# CKB, Creatine kinase B-type, Felis catus

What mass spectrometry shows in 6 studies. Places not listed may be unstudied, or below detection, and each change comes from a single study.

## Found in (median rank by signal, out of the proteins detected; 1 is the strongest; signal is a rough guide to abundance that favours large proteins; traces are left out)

- brain; #3 of 1300 (1 study)
- adipose tissue; #42 of 350 (1 study)
- connective tissue; #160 of 1800 (1 study)
- skeletal muscle; #260 of 2100 (1 study)
- blood serum; #290 of 1600 (1 study)
- renal cortex; #400 of 2600 (1 study)
- heart; #200 of 530 (1 study)
- renal medulla; #540 of 2400 (1 study)
- oocytes; #1300 of 3200 (1 study)